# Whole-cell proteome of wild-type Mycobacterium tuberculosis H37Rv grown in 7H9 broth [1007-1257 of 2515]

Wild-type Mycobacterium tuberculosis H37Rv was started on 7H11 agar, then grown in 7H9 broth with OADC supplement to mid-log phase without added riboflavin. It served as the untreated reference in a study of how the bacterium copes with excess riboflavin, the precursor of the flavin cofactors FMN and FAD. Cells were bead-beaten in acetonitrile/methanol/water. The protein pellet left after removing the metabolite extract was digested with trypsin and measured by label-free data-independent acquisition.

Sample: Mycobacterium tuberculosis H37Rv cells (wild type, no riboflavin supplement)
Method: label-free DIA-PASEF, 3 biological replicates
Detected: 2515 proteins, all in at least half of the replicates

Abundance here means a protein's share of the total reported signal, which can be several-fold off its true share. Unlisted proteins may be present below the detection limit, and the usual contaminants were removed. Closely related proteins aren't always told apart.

| Id | Protein id | Description | Amount (ppm) |
| --- | --- | --- | --- |
| Rv1487 | Rv1487 | Conserved membrane protein | 230 |
| mazG | P96379 | Nucleoside triphosphate pyrophosphohydrolase | 230 |
| Rv0265c | Rv0265c | Probable periplasmic iron-transport lipoprotein | 230 |
| purM | Rv0809 | Probable phosphoribosylformylglycinamidine CYCLO-ligase PurM (AIRS) (phosphoribosyl-aminoimidazole synthetase) (air synthase) | 230 |
| Rv0497 | P9WKU3 | Uncharacterized protein Rv0497 | 230 |
| Rv0075 | Rv0075 | Probable aminotransferase | 230 |
| Rv2000 | P9WLN7 | Uncharacterized protein Rv2000 | 230 |
| Rv1421 | P9WFQ3 | Nucleotide-binding protein Rv1421 | 230 |
| bioB | P9WPQ7 | Biotin synthase | 230 |
| psd | P9WHQ5 | Phosphatidylserine decarboxylase proenzyme | 230 |
| Rv1489 | Rv1489 | Conserved protein | 230 |
| Rv2622 | Rv2622 | Possible methyltransferase (methylase) | 230 |
| thrS | P9WFT5 | Threonine--tRNA ligase | 230 |
| Rv0178 | Rv0178 | Probable conserved Mce associated membrane protein | 230 |
| Rv1920 | Rv1920 | Probable membrane protein | 230 |
| pks15 | P96284 | Putative inactive phenolphthiocerol synthesis polyketide synthase type I Pks15 | 230 |
| fadD4 | Rv0214 | Probable fatty-acid-CoA ligase FadD4 (fatty-acid-CoA synthetase) (fatty-acid-CoA synthase) | 230 |
| lpqM | Rv0419 | Possible lipoprotein peptidase LpqM | 230 |
| Rv0315 | Rv0315 | Possible beta-1,3-glucanase precursor | 230 |
| gmdA | Rv1511 | GDP-D-mannose dehydratase GmdA (GDP-mannose 4,6 dehydratase) (GMD) | 230 |
| Rv0106 | P9WPI5 | Zinc chaperone Rv0106 | 230 |
| fadE21 | Rv2789c | Probable acyl-CoA dehydrogenase FadE21 | 230 |
| rsmI | P9WGW7 | Ribosomal RNA small subunit methyltransferase I | 220 |
| Rv0398c | Rv0398c | Possible secreted protein | 220 |
| ppa | P9WI55 | Inorganic pyrophosphatase | 220 |
| Rv3368c | Rv3368c | Possible oxidoreductase | 220 |
| Rv1913 | Rv1913 | Conserved hypothetical protein | 220 |
| zwf1 | P9WN71 | Glucose-6-phosphate 1-dehydrogenase 1 | 220 |
| Rv0187 | O07431 | Catechol O-methyltransferase | 220 |
| Rv2585c | P9WL77 | Uncharacterized lipoprotein Rv2585c | 220 |
| hisS | P9WFV5 | Histidine--tRNA ligase | 220 |
| mtr | P9WHH3 | Mycothione reductase | 220 |
| fadA6 | I6XHJ3 | Steroid 3-ketoacyl-CoA thiolase FadA6 | 220 |
| Rv0097 | P9WG83 | (3R)-3-[(carboxymethyl)amino]fatty acid oxygenase/decarboxylase | 220 |
| Rv2597 | P9WL73 | Uncharacterized protein Rv2597 | 220 |
| hsaD | P9WNH5 | 4,5:9,10-diseco-3-hydroxy-5,9,17-trioxoandrosta-1(10),2-diene-4-oate hydrolase | 220 |
| tyrS | P9WFT1 | Tyrosine--tRNA ligase | 220 |
| Rv3278c | Rv3278c | Probable conserved transmembrane protein | 220 |
| Rv0361 | Rv0361 | Probable conserved membrane protein | 220 |
| espF | P9WJD1 | ESX-1 secretion-associated protein EspF | 220 |
| citE | P9WPE1 | Citrate lyase subunit beta-like protein | 220 |
| folE | P9WN57 | GTP cyclohydrolase 1 | 220 |
| Rv0474 | P9WMH9 | Uncharacterized HTH-type transcriptional regulator Rv0474 | 220 |
| fadE19 | Rv2500c | Possible acyl-CoA dehydrogenase FadE19 (MMGC) | 220 |
| Rv2484c | P9WKB3 | Putative diacyglycerol O-acyltransferase Rv2484c | 220 |
| glgX | P9WQ25 | Glycogen operon protein GlgX homolog | 220 |
| pgl | P9WQP5 | 6-phosphogluconolactonase | 220 |
| Rv3013 | Rv3013 | Conserved protein | 220 |
| Rv2402 | P71741 | Trehalase | 220 |
| bglS | Rv0186 | Probable beta-glucosidase BglS (gentiobiase) (cellobiase) (beta-D-glucoside glucohydrolase) | 220 |
| Rv3604c | Rv3604c | Probable conserved transmembrane protein rich in alanine and arginine and proline | 220 |
| Rv3034c | O53281 | Probable acetyltransferase Rv3034c | 220 |
| pyrG | P9WHK7 | CTP synthase | 220 |
| kstD | P71864 | 3-oxosteroid 1-dehydrogenase | 220 |
| Rv1708 | P9WLT1 | Uncharacterized protein Rv1708 | 220 |
| rpmC | P9WHA7 | Large ribosomal subunit protein uL29 | 220 |
| espD | P9WJD5 | ESX-1 secretion-associated protein EspD | 220 |
| argD | P9WPZ7 | Acetylornithine aminotransferase | 210 |
| thyX | P9WG57 | Flavin-dependent thymidylate synthase | 210 |
| pepQ | Rv2535c | Probable cytoplasmic peptidase PepQ | 210 |
| pcaA | P9WPB3 | Cyclopropane mycolic acid synthase 3 | 210 |
| Rv1096 | Rv1096 | Possible glycosyl hydrolase | 210 |
| pknE | P9WI77 | Serine/threonine-protein kinase PknE | 210 |
| agpS | Rv3107c | Possible alkyldihydroxyacetonephosphate synthase AgpS (alkyl-DHAP synthase) (alkylglycerone-phosphate synthase) | 210 |
| Rv1209 | Rv1209 | Conserved protein | 210 |
| Rv0958 | Rv0958 | Possible magnesium chelatase | 210 |
| galE3 | Rv0536 |  | 210 |
| Rv2135c | Rv2135c | Conserved protein | 210 |
| leuC | P9WQF5 | 3-isopropylmalate dehydratase large subunit | 210 |
| Rv1473 | Rv1473 | Probable macrolide-transport ATP-binding protein ABC transporter | 210 |
| higB2 | O53468 | Putative toxin HigB2 | 210 |
| Rv1680 | Rv1680 | Hypothetical protein | 210 |
| vapC13 | P9WFA1 | Ribonuclease VapC13 | 210 |
| ftsK | P9WNA3 | DNA translocase FtsK | 210 |
| mprB | P9WGL1 | Signal transduction histidine-protein kinase/phosphatase MprB | 210 |
| Rv1779c | Rv1779c | Possible integral membrane protein | 210 |
| ftsX | P9WG19 | Cell division protein FtsX | 210 |
| cspA | P9WP75 | Probable cold shock protein A | 210 |
| lepA | P9WK97 | Elongation factor 4 | 210 |
| hemC | P9WMP3 | Porphobilinogen deaminase | 210 |
| ksgA | P9WH07 | Ribosomal RNA small subunit methyltransferase A | 210 |
| Rv0428c | P96274 | Probable histone acetyltransferase Rv0428c | 210 |
| secY | P9WGN3 | Protein translocase subunit SecY | 210 |
| Rv0830 | P9WFI3 | Putative S-adenosyl-L-methionine-dependent methyltransferase Rv0830 | 210 |
| typA | Rv1165 | Possible GTP-binding translation elongation factor TypA (tyrosine phosphorylated protein A) (GTP-binding protein) | 210 |
| mfd | P9WMQ5 | Transcription-repair-coupling factor | 210 |
| Rv0347 | Rv0347 | Probable conserved membrane protein | 210 |
| Rv2405 | Rv2405 | Conserved protein | 210 |
| sseB | P9WHF5 | Putative thiosulfate sulfurtransferase SseB | 210 |
| PPE68 | P9WHW9 | PPE family immunomodulator PPE68 | 210 |
| gadB | Rv3432c | Probable glutamate decarboxylase GadB | 210 |
| Rv1218c | O86311 | Multidrug efflux system ATP-binding protein Rv1218c | 210 |
| nth | P9WQ11 | Endonuclease III | 210 |
| Rv1882c | Rv1882c | Probable short-chain type dehydrogenase/reductase | 200 |
| Rv3633 | P9WI89 | Uncharacterized protein Rv3633 | 200 |
| Rv3815c | Rv3815c | Possible acyltransferase | 200 |
| Rv0779c | Rv0779c | Possible conserved transmembrane protein | 200 |
| hpt | P9WHQ9 | Hypoxanthine-guanine phosphoribosyltransferase | 200 |
| csd | P9WQ69 | Probable cysteine desulfurase | 200 |
| Rv1192 | Rv1192 | Unknown protein | 200 |
| dapE | P9WHS9 | Putative succinyl-diaminopimelate desuccinylase DapE | 200 |
| gabT | P9WQ79 | 4-aminobutyrate aminotransferase | 200 |
| Rv2956 | Rv2956 | Conserved protein | 200 |
| Rv1059 | Rv1059 | Conserved protein | 200 |
| Rv3272 | P96877 | Probable fatty acyl-CoA transferase Rv3272 | 200 |
| Rv2114 | Rv2114 | Conserved protein | 200 |
| rodA | P9WN99 | Peptidoglycan glycosyltransferase RodA | 200 |
| greA | P9WMT9 | Transcription elongation factor GreA | 200 |
| Rv2850c | P9WPR3 | Uncharacterized protein Rv2850c | 200 |
| Rv2074 | P9WLL7 | F420H(2)-dependent biliverdin reductase | 200 |
| narJ | Rv1163 | Probable respiratory nitrate reductase (delta chain) NarJ | 200 |
| Rv1462 | P9WFP5 | Iron-sulfur cluster assembly SufBD family protein Rv1462 | 200 |
| purF | P9WHQ7 | Amidophosphoribosyltransferase | 200 |
| secE | P9WGN7 | Protein translocase subunit SecE | 200 |
| Rv1748 | Rv1748 | Unknown protein | 200 |
| Rv2468c | P9WLA7 | Uncharacterized protein Rv2468c | 200 |
| accA1 | P9WPQ3 | Biotin-dependent 3-methylcrotonyl-coenzyme A carboxylase alpha1 subunit | 200 |
| Rv1069c | Rv1069c | Conserved protein | 200 |
| cgoX | P9WMP1 | Coproporphyrinogen III oxidase | 200 |
| Rv3015c | Rv3015c | Cobalamin-independent methionine synthase MetE C-terminal/archaeal domain-containing protein | 200 |
| Rv2675c | Rv2675c | Methyltransferase domain-containing protein | 200 |
| echA15 | Rv2679 | Probable enoyl-CoA hydratase EchA15 (enoyl hydrase) (unsaturated acyl-CoA hydratase) (crotonase) | 200 |
| orn | P9WIU1 | Oligoribonuclease | 200 |
| hemB | P9WMP5 | Delta-aminolevulinic acid dehydratase | 200 |
| Rv2750 | P9WGS5 | Uncharacterized oxidoreductase Rv2750 | 200 |
| Rv2683 | Rv2683 | Conserved protein | 200 |
| treS | P9WQ19 | Trehalose synthase/amylase TreS | 200 |
| vapC27 | P9WF83 | Ribonuclease VapC27 | 200 |
| Rv0818 | Rv0818 | Transcriptional regulatory protein | 190 |
| Rv3376 | P9WMS5 | Phosphatase Rv3376 | 190 |
| mmpL5 | P9WJV1 | Siderophore exporter MmpL5 | 190 |
| bkdA | P9WIS3 | 3-methyl-2-oxobutanoate dehydrogenase subunit alpha | 190 |
| spmT | P9WKQ1 | Sphingomyelinase | 190 |
| nuoJ | Rv3154 | Probable NADH dehydrogenase I (chain J) NuoJ (NADH-ubiquinone oxidoreductase chain J) | 190 |
| vapB45 | O53464 | Putative antitoxin VapB45 | 190 |
| thrC | P9WG59 | Threonine synthase | 190 |
| mpt51 | P9WQN7 | MPT51/MPB51 antigen | 190 |
| esxA | P9WNK7 | 6 kDa early secretory antigenic target | 190 |
| coaX | P9WPA1 | Type III pantothenate kinase | 190 |
| Rv3040c | Rv3040c | Conserved protein | 190 |
| lprN | I6Y3P1 | Lipoprotein LprN | 190 |
| Rv0078A | Rv0078A | Nucleotidyl transferase AbiEii/AbiGii toxin family protein | 190 |
| metB | P9WGB7 | Cystathionine gamma-synthase | 190 |
| lprH | P9WK43 | Putative lipoprotein LprH | 190 |
| fadD24 | Rv1529 | Probable fatty-acid-AMP ligase FadD24 (fatty-acid-AMP synthetase) (fatty-acid-AMP synthase) | 190 |
| trmI | P9WFZ1 | tRNA (adenine(58)-N(1))-methyltransferase TrmI | 190 |
| Rv3909 | Rv3909 | Conserved protein | 190 |
| glnA4 | Rv2860c | Probable glutamine synthetase GlnA4 (glutamine synthase) (GS-II) | 190 |
| Rv1571 | Rv1571 | Conserved protein | 190 |
| Rv2169c | Rv2169c | Probable conserved transmembrane protein | 190 |
| helY | P9WMR1 | Probable helicase HelY | 190 |
| Rv1778c | Rv1778c | Unknown protein | 190 |
| Rv3143 | P9WGL7 | Uncharacterized response regulatory protein Rv3143 | 190 |
| ribH | P9WHE9 | 6,7-dimethyl-8-ribityllumazine synthase | 190 |
| bpa | P9WKX3 | Bacterial proteasome activator | 190 |
| menC | P9WJP3 | o-succinylbenzoate synthase | 190 |
| htpX | P9WHS5 | Protease HtpX homolog | 190 |
| Rv1132 | Rv1132 | Conserved membrane protein | 190 |
| aspS | P9WFW3 | Aspartate--tRNA(Asp/Asn) ligase | 190 |
| Rv2954c | Rv2954c | Methyltransferase type 12 domain-containing protein | 190 |
| Rv3228 | Rv3228 | Conserved hypothetical protein | 190 |
| aftC | P9WMZ7 | Alpha-(1->3)-arabinofuranosyltransferase | 190 |
| eccE5 | P9WJE3 | ESX-5 secretion system protein EccE5 | 190 |
| mqo | P9WJP5 | Probable malate:quinone oxidoreductase | 190 |
| Rv2959c | P9WIM5 | Rhamnosyl O-methyltransferase | 190 |
| hemE | P9WFE1 | Uroporphyrinogen decarboxylase | 190 |
| recF | P9WHI9 | DNA replication and repair protein RecF | 190 |
| dcd | P9WP17 | dCTP deaminase, dUMP-forming | 190 |
| pyrF | P9WIU3 | Orotidine 5'-phosphate decarboxylase | 190 |
| ephE | Rv3670 | Possible epoxide hydrolase EphE (epoxide hydratase) (arene-oxide hydratase) | 190 |
| malQ | P9WK23 | 4-alpha-glucanotransferase | 190 |
| Rv1084 | Rv1084 | Conserved protein | 190 |
| folP1 | P9WND1 | Dihydropteroate synthase | 190 |
| vapB47 | P9WF23 | Antitoxin VapB47 | 190 |
| Rv1269c | P9WM45 | Protein Rv1269c | 180 |
| rnj | P9WGZ9 | Ribonuclease J | 180 |
| mmpL2 | P9WJV7 | Probable transport protein MmpL2 | 180 |
| ackA | P9WQH1 | Acetate kinase | 180 |
| rfbE | Rv3781 | Probable O-antigen/lipopolysaccharide transport ATP-binding protein ABC transporter RfbE | 180 |
| lepB | P9WKA1 | Signal peptidase I | 180 |
| gpsA1 | P9WN75 | Glycerol-3-phosphate dehydrogenase [NAD(P)+] 1 | 180 |
| chsB1 | O53547 | Hydroxyacyl-CoA dehydrogenase ChsB1 | 180 |
| eccE1 | P9WJE9 | ESX-1 secretion system protein EccE1 | 180 |
| Rv0216 | Rv0216 | Double hotdog hydratase | 180 |
| pta | P9WHP1 | Phosphate acetyltransferase | 180 |
| Rv0813c | P9WFG9 | Peroxynitrite isomerase 2 | 180 |
| Rv2732c | Rv2732c | Probable conserved transmembrane protein | 180 |
| menF | P9WFW9 | Putative isochorismate synthase MenF | 180 |
| folC | I6Y0R5 | Dihydrofolate synthase/folylpolyglutamate synthase | 180 |
| darT | O53604 | DNA ADP-ribosyl transferase | 180 |
| Rv3483c | Rv3483c | Possible exported protein | 180 |
| acyP | P9WQC9 | Acylphosphatase | 180 |
| rpmD | P9WHA3 | Large ribosomal subunit protein uL30 | 180 |
| lysA | P9WIU7 | Diaminopimelate decarboxylase | 180 |
| Rv1823 | P9WFG1 | UPF0749 protein Rv1823 | 180 |
| Rv0412c | Rv0412c | Possible conserved membrane protein | 180 |
| nuoD | P9WJH5 | NADH-quinone oxidoreductase subunit D | 180 |
| nuoB | P9WJH1 | NADH-quinone oxidoreductase subunit B | 180 |
| Rv3645 | Rv3645 | Probable conserved transmembrane protein | 180 |
| grcC2 | O05572 | Dimethylallyltranstransferase | 180 |
| pgmA | Rv3068c | Probable phosphoglucomutase PgmA (glucose phosphomutase) (PGM) | 180 |
| yidC | P9WIT5 | Membrane protein insertase YidC | 180 |
| ponA1 | P71707 | Penicillin-binding protein 1A | 180 |
| espH | O69732 | ESX-1 secretion-associated protein EspH | 180 |
| Rv0547c | O06413 | Fatty acyl-CoA reductase Rv0547c | 180 |
| Rv3714c | Rv3714c | Cullin, a subunit of E3 ubiquitin ligase | 180 |
| espG3 | P9WJC7 | ESX-3 secretion-associated protein EspG3 | 180 |
| eccB2 | P9WNR5 | ESX-2 secretion system ATPase EccB2 | 180 |
| Rv2342 | Rv2342 | Conserved hypothetical protein | 180 |
| Rv2387 | Rv2387 | Conserved protein | 180 |
| hemA | P9WMP7 | Glutamyl-tRNA reductase | 180 |
| ansP2 | P9WQM7 | L-asparagine permease 2 | 180 |
| Rv3057c | Rv3057c | Probable short chain alcohol dehydrogenase/reductase | 180 |
| Rv2229c | P9WLH3 | Uncharacterized protein Rv2229c | 180 |
| mce4B | Rv3498c | Mce-family protein Mce4B | 180 |
| Rv0501 | P9WKT3 | Uncharacterized protein Rv0501 | 180 |
| Rv2149c | P9WKD5 | Purine nucleoside phosphorylase Rv2149c | 180 |
| fprB | P9WJI1 | Probable ferredoxin/ferredoxin--NADP reductase | 180 |
| ctpA | P9WPU1 | Copper-exporting P-type ATPase | 180 |
| ppx1 | P9WHV5 | Exopolyphosphatase 1 | 180 |
| deoA | P9WFS1 | Thymidine phosphorylase | 180 |
| hisB | P9WML9 | Imidazoleglycerol-phosphate dehydratase | 180 |
| Rv1249c | Rv1249c | Possible membrane protein | 180 |
| fadD30 | P9WQ57 | Probable long-chain-fatty-acid--AMP ligase FadD30 | 170 |
| Rv1301 | P9WGC9 | Putative threonylcarbamoyl-AMP synthase | 170 |
| Rv1276c | P9WGF9 | Uncharacterized protein Rv1276c | 170 |
| Rv3843c | Rv3843c | Probable conserved transmembrane protein | 170 |
| alkX | O05892 | HTH-type transcriptional regulator AlkX | 170 |
| Rv0669c | O06769 | Neutral ceramidase | 170 |
| Rv2319c | P9WLB5 | Universal stress protein Rv2319c | 170 |
| metC | Rv3340 |  | 170 |
| crgA | P9WP57 | Cell division protein CrgA | 170 |
| ilvG | P9WG39 | Acetolactate synthase large subunit IlvG | 170 |
| Rv1774 | Rv1774 | Probable oxidoreductase | 170 |
| glpK | P9WPK1 | Glycerol kinase | 170 |
| Rv3076 | Rv3076 | Conserved hypothetical protein | 170 |
| Rv1126c | Rv1126c | Conserved protein | 170 |
| cobB | P9WGG3 | NAD-dependent protein deacylase | 170 |
| lpqY | P9WGU9 | Trehalose-binding lipoprotein LpqY | 170 |
| cyp138 | P9WPM3 | Putative cytochrome P450 138 | 170 |
| Rv1676 | Rv1676 | Unknown protein | 170 |
| rip1 | P9WHS3 | Zinc metalloprotease Rip1 | 170 |
| eccE2 | P9WJE7 | ESX-2 secretion system protein EccE2 | 170 |
| helZ | Rv2101 | Probable helicase HelZ | 170 |
| Rv1312 | P9WM29 | Uncharacterized protein Rv1312 | 170 |
| rph | P9WGZ7 | Ribonuclease PH | 170 |
| ispD | P9WKG9 | 2-C-methyl-D-erythritol 4-phosphate cytidylyltransferase | 170 |
| narL | P9WGM5 | Probable transcriptional regulatory protein NarL | 170 |
| argC | P9WPZ9 | N-acetyl-gamma-glutamyl-phosphate reductase | 170 |
| mtrB | P9WGK9 | Sensor histidine kinase MtrB | 170 |
| lipC | P96402 | Esterase LipC | 170 |